**Proteins of human epidermis from older adults' skin biopsies (1 to 298 of 596)**

Full-thickness skin biopsies were taken from the sun-protected buttock and sun-exposed forearm of healthy older adults with fair skin. The epidermis was separated from the dermis by EDTA treatment, dissolved in urea and digested with trypsin. Proteins were identified by label-free LC-MS/MS and ranked by spectral counts.

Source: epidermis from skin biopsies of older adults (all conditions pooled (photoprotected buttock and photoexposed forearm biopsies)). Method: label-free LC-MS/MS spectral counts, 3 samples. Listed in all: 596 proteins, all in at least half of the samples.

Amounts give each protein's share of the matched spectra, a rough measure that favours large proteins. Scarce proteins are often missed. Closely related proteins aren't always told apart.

| Gene name | Protein | Abundance (%) |
| --- | --- | --- |
| KRT1 | Keratin, type II cytoskeletal 1 | 9.9 |
| KRT10 | Keratin, type I cytoskeletal 10 | 8.9 |
| KRT5 | Keratin, type II cytoskeletal 5 | 5.6 |
| KRT14 | Keratin, type I cytoskeletal 14 | 5.2 |
| KRT2 | Keratin, type II cytoskeletal 2 epidermal | 4.8 |
| DSP | Desmoplakin | 4.7 |
| PLEC | Plectin | 2.1 |
| FLG | Filaggrin | 1.8 |
| AHNAK | Neuroblast differentiation-associated protein AHNAK | 1.6 |
| EPPK1 | Epiplakin | 1.2 |
| MYH9 | Myosin-9 | 1.1 |
| FLG2 | Filaggrin-2 | 1 |
| JUP | Junction plakoglobin | 0.99 |
| PKP1 | Plakophilin-1 | 0.87 |
| SPTAN1 | Spectrin alpha chain, non-erythrocytic 1 | 0.78 |
| PPL | Periplakin | 0.77 |
| LMNA | Prelamin-A/C | 0.68 |
| EVPL | Envoplakin | 0.66 |
| SBSN | Suprabasin | 0.65 |
| DSC1 | Desmocollin-1 | 0.65 |
| KRT15 | Keratin, type I cytoskeletal 15 | 0.64 |
| KRT77 | Keratin, type II cytoskeletal 1b | 0.63 |
| DSG1 | Desmoglein-1 | 0.61 |
| KRT6A | Keratin, type II cytoskeletal 6A | 0.56 |
| LGALS7 | Galectin-7 | 0.51 |
| FLNA | Filamin-A | 0.49 |
| ANXA2 | Annexin A2 | 0.43 |
| DSC3 | Desmocollin-3 | 0.42 |
| SPTBN2 | Spectrin beta chain, non-erythrocytic 2 | 0.41 |
| HSPA1A | Heat shock 70 kDa protein 1A | 0.4 |
| CLTC | Clathrin heavy chain 1 | 0.4 |
| KRT17 | Keratin, type I cytoskeletal 17 | 0.4 |
| MYH14 | Myosin-14 | 0.4 |
| FLNB | Filamin-B | 0.38 |
| AZGP1 | Zinc-alpha-2-glycoprotein | 0.38 |
| HSPB1 | Heat shock protein beta-1 | 0.38 |
| ACTB | Actin, cytoplasmic 1 | 0.37 |
| POF1B | Protein POF1B | 0.37 |
| KPRP | Keratinocyte proline-rich protein | 0.36 |
| TUBB4B | Tubulin beta-4B chain | 0.36 |
| KRT16 | Keratin, type I cytoskeletal 16 | 0.36 |
| ACTA2 | Actin, aortic smooth muscle | 0.35 |
| VIM | Vimentin | 0.35 |
| ATP1A1 | Sodium/potassium-transporting ATPase subunit alpha-1 | 0.35 |
| DYNC1H1 | Cytoplasmic dynein 1 heavy chain 1 | 0.34 |
| TUBA1B | Tubulin alpha-1B chain | 0.34 |
| ATP5F1B | ATP synthase F(1) complex subunit beta, mitochondrial | 0.34 |
| KRT78 | Keratin, type II cytoskeletal 78 | 0.34 |
| TRIM29 | Tripartite motif-containing protein 29 | 0.34 |
| CAT | Catalase | 0.32 |
| GAPDH | Glyceraldehyde-3-phosphate dehydrogenase | 0.31 |
| CASP14 | Caspase-14 | 0.31 |
| KRT33A | Keratin, type I cuticular Ha3-I | 0.29 |
| KRT86 | Keratin, type II cuticular Hb6 | 0.28 |
| BLMH | Bleomycin hydrolase | 0.26 |
| ATP5F1A | ATP synthase F(1) complex subunit alpha, mitochondrial | 0.26 |
| TGM3 | Protein-glutamine gamma-glutamyltransferase E | 0.26 |
| HBB | Hemoglobin subunit beta | 0.25 |
| H2BC5 | Histone H2B type 1-D | 0.24 |
| EEF1A1 | Elongation factor 1-alpha 1 | 0.24 |
| H4C1 | Histone H4 | 0.24 |
| DST | Dystonin | 0.23 |
| HSPA8 | Heat shock cognate 71 kDa protein | 0.23 |
| ACTN4 | Alpha-actinin-4 | 0.23 |
| H2AC4 | Histone H2A type 1-B/E | 0.21 |
| KRT80 | Keratin, type II cytoskeletal 80 | 0.21 |
| TPI1 | Triosephosphate isomerase | 0.2 |
| TGM1 | Protein-glutamine gamma-glutamyltransferase K | 0.2 |
| GSN | Gelsolin | 0.19 |
| PLG | Plasminogen | 0.19 |
| TF | Serotransferrin | 0.18 |
| HBA1 | Hemoglobin subunit alpha | 0.18 |
| ARG1 | Arginase-1 | 0.17 |
| PKP3 | Plakophilin-3 | 0.17 |
| CSTA | Cystatin-A | 0.17 |
| PRDX1 | Peroxiredoxin-1 | 0.17 |
| RPS3 | Small ribosomal subunit protein uS3 | 0.17 |
| SERPINA12 | Serpin A12 | 0.17 |
| KRT23 | Keratin, type I cytoskeletal 23 | 0.17 |
| HK1 | Hexokinase-1 | 0.16 |
| CTNNA1 | Catenin alpha-1 | 0.16 |
| ITGB4 | Integrin beta-4 | 0.16 |
| APOA1 | Apolipoprotein A-I | 0.15 |
| RPL4 | Large ribosomal subunit protein uL4 | 0.15 |
| HSPA5 | Endoplasmic reticulum chaperone BiP | 0.15 |
| CKAP4 | Cytoskeleton-associated protein 4 | 0.15 |
| SLC25A6 | ADP/ATP translocase 3 | 0.15 |
| MDH2 | Malate dehydrogenase, mitochondrial | 0.14 |
| SCEL | Sciellin | 0.14 |
| SPTBN1 | Spectrin beta chain, non-erythrocytic 1 | 0.14 |
| RPS3A | Small ribosomal subunit protein eS1 | 0.14 |
| H1-4 | Histone H1.4 | 0.14 |
| HSPD1 | 60 kDa heat shock protein, mitochondrial | 0.14 |
| ALDH2 | Aldehyde dehydrogenase, mitochondrial | 0.14 |
| VCP | Transitional endoplasmic reticulum ATPase | 0.14 |
| H3-3A | Histone H3.3 | 0.14 |
| MACROH2A1 | Core histone macro-H2A.1 | 0.14 |
| GSDMA | Gasdermin-A | 0.13 |
| KRT9 | Keratin, type I cytoskeletal 9 | 0.13 |
| DMKN | Dermokine | 0.13 |
| IQGAP1 | Ras GTPase-activating-like protein IQGAP1 | 0.13 |
| SERPINB3 | Serpin B3 | 0.12 |
| RNASE7 | Ribonuclease 7 | 0.12 |
| CDSN | Corneodesmosin | 0.12 |
| S100A7 | Protein S100-A7 | 0.12 |
| RPL7 | Large ribosomal subunit protein uL30 | 0.12 |
| ALOX12B | Arachidonate 12-lipoxygenase, 12R-type | 0.12 |
| SERPINB12 | Serpin B12 | 0.12 |
| CTSV | Cathepsin L2 | 0.12 |
| HADHB | Trifunctional enzyme subunit beta, mitochondrial | 0.12 |
| HADHA | Trifunctional enzyme subunit alpha, mitochondrial | 0.12 |
| APOE | Apolipoprotein E | 0.11 |
| DSG3 | Desmoglein-3 | 0.11 |
| SERPINB7 | Serpin B7 | 0.11 |
| LORICRIN | Loricrin | 0.11 |
| RPS8 | Small ribosomal subunit protein eS8 | 0.11 |
| P4HB | Protein disulfide-isomerase | 0.11 |
| ANXA1 | Annexin A1 | 0.11 |
| RPS27A | Ubiquitin-ribosomal protein eS31 fusion protein | 0.11 |
| COL17A1 | Collagen alpha-1(XVII) chain | 0.11 |
| SFN | 14-3-3 protein sigma | 0.11 |
| HSPA2 | Heat shock-related 70 kDa protein 2 | 0.1 |
| AHNAK2 | Protein AHNAK2 | 0.1 |
| P0DOX5 | Immunoglobulin gamma-1 heavy chain | 0.1 |
| PHB1 | Prohibitin 1 | 0.1 |
| VDAC2 | Non-selective voltage-gated ion channel VDAC2 | 0.1 |
| TUBA4A | Tubulin alpha-4A chain | 0.1 |
| RPS9 | Small ribosomal subunit protein uS4 | 0.1 |
| VDAC1 | Non-selective voltage-gated ion channel VDAC1 | 0.1 |
| LGALS1 | Galectin-1 | 0.1 |
| HSP90B1 | Endoplasmin | 0.1 |
| PPIA | Peptidyl-prolyl cis-trans isomerase A | 0.1 |
| RTN4 | Reticulon-4 | 0.1 |
| IDE | Insulin-degrading enzyme | 0.1 |
| CTSD | Cathepsin D | 0.096 |
| RPL7A | Large ribosomal subunit protein eL8 | 0.096 |
| FASN | Fatty acid synthase | 0.096 |
| HSP90AA1 | Heat shock protein HSP 90-alpha | 0.095 |
| HNRNPU | Heterogeneous nuclear ribonucleoprotein U | 0.094 |
| VCL | Vinculin | 0.094 |
| LMNB2 | Lamin-B2 | 0.093 |
| RPS12 | Small ribosomal subunit protein eS12 | 0.092 |
| GLUD1 | Glutamate dehydrogenase 1, mitochondrial | 0.092 |
| CALML5 | Calmodulin-like protein 5 | 0.092 |
| MYH11 | Myosin-11 | 0.091 |
| SPINK5 | Serine protease inhibitor Kazal-type 5 | 0.091 |
| KLK7 | Kallikrein-7 | 0.091 |
| LMNB1 | Lamin-B1 | 0.088 |
| CAPN1 | Calpain-1 catalytic subunit | 0.088 |
| ENO1 | Alpha-enolase | 0.088 |
| HAL | Histidine ammonia-lyase | 0.087 |
| TPM1 | Tropomyosin alpha-1 chain | 0.087 |
| ALDOA | Fructose-bisphosphate aldolase A | 0.087 |
| HSD17B4 | Peroxisomal multifunctional enzyme type 2 | 0.087 |
| RPS2 | Small ribosomal subunit protein uS5 | 0.086 |
| MYL6 | Myosin light polypeptide 6 | 0.086 |
| S100A16 | Protein S100-A16 | 0.086 |
| EEF1G | Elongation factor 1-gamma | 0.085 |
| IGHG2 | Immunoglobulin heavy constant gamma 2 | 0.083 |
| LGALS3 | Galectin-3 | 0.083 |
| RAB1A | Ras-related protein Rab-1A | 0.083 |
| ACTN1 | Alpha-actinin-1 | 0.083 |
| ALDH3A2 | Aldehyde dehydrogenase family 3 member A2 | 0.082 |
| PRXL2A | Peroxiredoxin-like 2A | 0.082 |
| CPNE3 | Copine-3 | 0.082 |
| RPS4X | Small ribosomal subunit protein eS4, X isoform | 0.081 |
| IDH2 | Isocitrate dehydrogenase [NADP], mitochondrial | 0.08 |
| PKM | Pyruvate kinase PKM | 0.08 |
| LDHA | L-lactate dehydrogenase A chain | 0.079 |
| ACSL1 | Long-chain-fatty-acid--CoA ligase 1 | 0.079 |
| EEF2 | Elongation factor 2 | 0.078 |
| COX4I1 | Cytochrome c oxidase subunit 4 isoform 1, mitochondrial | 0.078 |
| PSMA7 | Proteasome subunit alpha type-7 | 0.077 |
| RAN | GTP-binding nuclear protein Ran | 0.077 |
| PSAP | Prosaposin | 0.077 |
| RHOA | Transforming protein RhoA | 0.077 |
| RPS18 | Small ribosomal subunit protein uS13 | 0.077 |
| RPL17 | Large ribosomal subunit protein uL22 | 0.077 |
| KLK5 | Kallikrein-5 | 0.077 |
| MYOF | Myoferlin | 0.077 |
| RPL3 | Large ribosomal subunit protein uL3 | 0.076 |
| RPS11 | Small ribosomal subunit protein uS17 | 0.076 |
| H1-5 | Histone H1.5 | 0.076 |
| KIF5B | Kinesin-1 heavy chain | 0.075 |
| RACK1 | Small ribosomal subunit protein RACK1 | 0.074 |
| NCCRP1 | F-box only protein 50 | 0.073 |
| PDIA3 | Protein disulfide-isomerase A3 | 0.073 |
| KPLCE | Protein KPLCE | 0.073 |
| RPN1 | Dolichyl-diphosphooligosaccharide--protein glycosyltransferase subunit 1 | 0.073 |
| CST6 | Cystatin-M | 0.072 |
| RPL6 | Large ribosomal subunit protein eL6 | 0.072 |
| RAB11B | Ras-related protein Rab-11B | 0.072 |
| COX5B | Cytochrome c oxidase subunit 5B, mitochondrial | 0.072 |
| CTNNB1 | Catenin beta-1 | 0.072 |
| FGB | Fibrinogen beta chain | 0.072 |
| ASAH1 | Acid ceramidase | 0.072 |
| CTNND1 | Catenin delta-1 | 0.071 |
| FGA | Fibrinogen alpha chain | 0.07 |
| FGG | Fibrinogen gamma chain | 0.07 |
| HNRNPM | Heterogeneous nuclear ribonucleoprotein M | 0.069 |
| ECM1 | Extracellular matrix protein 1 | 0.068 |
| RPL9 | Large ribosomal subunit protein uL6 | 0.068 |
| BCAP31 | B-cell receptor-associated protein 31 | 0.068 |
| SPRR2G | Small proline-rich protein 2G | 0.068 |
| SPRR1B | Cornifin-B | 0.068 |
| RPL13 | Large ribosomal subunit protein eL13 | 0.068 |
| PRDX2 | Peroxiredoxin-2 | 0.068 |
| RPL18 | Large ribosomal subunit protein eL18 | 0.067 |
| TRIM28 | Transcription intermediary factor 1-beta | 0.067 |
| S100A14 | Protein S100-A14 | 0.067 |
| TUBB | Tubulin beta chain | 0.067 |
| FAM83H | Protein FAM83H | 0.067 |
| TECR | Very-long-chain enoyl-CoA reductase | 0.067 |
| GGCT | Gamma-glutamylcyclotransferase | 0.066 |
| CAPZB | F-actin-capping protein subunit beta | 0.066 |
| PSMA6 | Proteasome subunit alpha type-6 | 0.064 |
| GDI2 | Rab GDP dissociation inhibitor beta | 0.064 |
| TXN | Thioredoxin | 0.063 |
| APOD | Apolipoprotein D | 0.063 |
| RPSA2 | Small ribosomal subunit protein uS2B | 0.063 |
| RPL13A | Large ribosomal subunit protein uL13 | 0.062 |
| RPLP2 | Large ribosomal subunit protein P2 | 0.062 |
| SDR9C7 | Short-chain dehydrogenase/reductase family 9C member 7 | 0.062 |
| UQCRC1 | Cytochrome b-c1 complex subunit 1, mitochondrial | 0.062 |
| UQCRC2 | Cytochrome b-c1 complex subunit 2, mitochondrial | 0.062 |
| VAT1 | Synaptic vesicle membrane protein VAT-1 homolog | 0.061 |
| APOH | Beta-2-glycoprotein 1 | 0.061 |
| RPL11 | Large ribosomal subunit protein uL5 | 0.06 |
| CKMT1A | Creatine kinase U-type, mitochondrial | 0.06 |
| YWHAZ | 14-3-3 protein zeta/delta | 0.059 |
| RPL10 | Large ribosomal subunit protein uL16 | 0.059 |
| S100A9 | Protein S100-A9 | 0.059 |
| H2AC7 | Histone H2A type 1-D | 0.059 |
| CD44 | CD44 antigen | 0.059 |
| MYO1C | Unconventional myosin-Ic | 0.059 |
| GNB1 | Guanine nucleotide-binding protein G(I)/G(S)/G(T) subunit beta-1 | 0.058 |
| RPS13 | Small ribosomal subunit protein uS15 | 0.058 |
| GNAI2 | Guanine nucleotide-binding protein G(i) subunit alpha-2 | 0.058 |
| RPS6 | Small ribosomal subunit protein eS6 | 0.058 |
| S100A8 | Protein S100-A8 | 0.058 |
| FABP5 | Fatty acid-binding protein 5 | 0.057 |
| HLA-A | HLA class I histocompatibility antigen, A alpha chain | 0.057 |
| H2AZ1 | Histone H2A.Z | 0.057 |
| SERPINA1 | Alpha-1-antitrypsin | 0.057 |
| PHB2 | Prohibitin-2 | 0.057 |
| EIF4A1 | Eukaryotic initiation factor 4A-I | 0.056 |
| TACSTD2 | Tumor-associated calcium signal transducer 2 | 0.055 |
| PDCD6IP | Programmed cell death 6-interacting protein | 0.055 |
| NDUFS1 | NADH-ubiquinone oxidoreductase 75 kDa subunit, mitochondrial | 0.054 |
| HP | Haptoglobin | 0.054 |
| DDOST | Dolichyl-diphosphooligosaccharide--protein glycosyltransferase 48 kDa subunit | 0.054 |
| CYB5R1 | NADH-cytochrome b5 reductase 1 | 0.054 |
| RPS25 | Small ribosomal subunit protein eS25 | 0.054 |
| PCYOX1 | Prenylcysteine oxidase 1 | 0.053 |
| RPL27A | Large ribosomal subunit protein uL15 | 0.053 |
| PSMB1 | Proteasome subunit beta type-1 | 0.053 |
| ATP1B3 | Sodium/potassium-transporting ATPase subunit beta-3 | 0.053 |
| IGHA1 | Immunoglobulin heavy constant alpha 1 | 0.053 |
| CFL1 | Cofilin-1 | 0.053 |
| RPS19 | Small ribosomal subunit protein eS19 | 0.053 |
| PSMA4 | Proteasome subunit alpha type-4 | 0.053 |
| ATP6V1A | V-type proton ATPase catalytic subunit A | 0.052 |
| ATP5PD | ATP synthase peripheral stalk subunit d, mitochondrial | 0.052 |
| CTSB | Cathepsin B | 0.052 |
| HSPA9 | Stress-70 protein, mitochondrial | 0.052 |
| RPL18A | Large ribosomal subunit protein eL20 | 0.051 |
| RPS27 | Small ribosomal subunit protein eS27 | 0.05 |
| RAC1 | Ras-related C3 botulinum toxin substrate 1 | 0.05 |
| RPS16 | Small ribosomal subunit protein uS9 | 0.049 |
| RPS24 | Small ribosomal subunit protein eS24 | 0.049 |
| RPL23 | Large ribosomal subunit protein uL14 | 0.049 |
| GGH | Gamma-glutamyl hydrolase | 0.049 |
| ARL8B | ADP-ribosylation factor-like protein 8B | 0.049 |
| PHGDH | D-3-phosphoglycerate dehydrogenase | 0.049 |
| SLC25A5 | ADP/ATP translocase 2 | 0.049 |
| CLTB | Clathrin light chain B | 0.049 |
| CD207 | C-type lectin domain family 4 member K | 0.048 |
| TMEM43 | Transmembrane protein 43 | 0.048 |
| RPS5 | Small ribosomal subunit protein uS7 | 0.048 |
| GAN | Gigaxonin | 0.048 |
| ITGA6 | Integrin alpha-6 | 0.048 |
| HNRNPK | Heterogeneous nuclear ribonucleoprotein K | 0.048 |
| GNG12 | Guanine nucleotide-binding protein G(I)/G(S)/G(O) subunit gamma-12 | 0.048 |
| ATP5F1C | ATP synthase F(1) complex subunit gamma, mitochondrial | 0.048 |
| EEF1D | Elongation factor 1-delta | 0.048 |
| FBL | rRNA 2'-O-methyltransferase fibrillarin | 0.048 |
| GRN | Progranulin | 0.048 |
| SDHA | Succinate dehydrogenase [ubiquinone] flavoprotein subunit, mitochondrial | 0.048 |
| DLST | Dihydrolipoyllysine-residue succinyltransferase component of 2-oxoglutarate dehydrogenase complex, mitochondrial | 0.048 |
| PCBP1 | Poly(rC)-binding protein 1 | 0.048 |
| KRT19 | Keratin, type I cytoskeletal 19 | 0.048 |
| EZR | Ezrin | 0.047 |
| TMPO | Lamina-associated polypeptide 2, isoforms beta/gamma | 0.046 |
| KRT31 | Keratin, type I cuticular Ha1 | 0.046 |
| KRT85 | Keratin, type II cuticular Hb5 | 0.045 |
| KRT6B | Keratin, type II cytoskeletal 6B | 0.045 |
| HSPE1 | 10 kDa heat shock protein, mitochondrial | 0.044 |
| DYNLL1 | Dynein light chain 1, cytoplasmic | 0.044 |

The top is dominated by the keratin pairs of basal (KRT5, KRT14) and suprabasal (KRT1, KRT10, KRT2) keratinocytes, along with desmosome and plakin proteins (desmoplakin, plakoglobin, plakophilin-1, periplakin, envoplakin) and the late differentiation proteins filaggrin and filaggrin-2. Albumin and a few dermal or vascular proteins such as vimentin and smooth-muscle actin probably come from interstitial fluid and dermal tissue left on the separated epidermis.